Title: LOC100305958 – Ribosomal protein L35A in Glycine max [C6SXC3]

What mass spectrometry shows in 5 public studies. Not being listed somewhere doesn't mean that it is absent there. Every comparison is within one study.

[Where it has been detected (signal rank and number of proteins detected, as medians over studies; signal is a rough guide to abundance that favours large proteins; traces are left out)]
root: no. 800 of 5500 (1 study)
alternative protein food: no. 860 of 4300 (1 study)
seed: no. 780 of 3500 (1 study)
radicle: no. 1400 of 3100 (1 study)
leaf: no. 4600 of 7200 (1 study)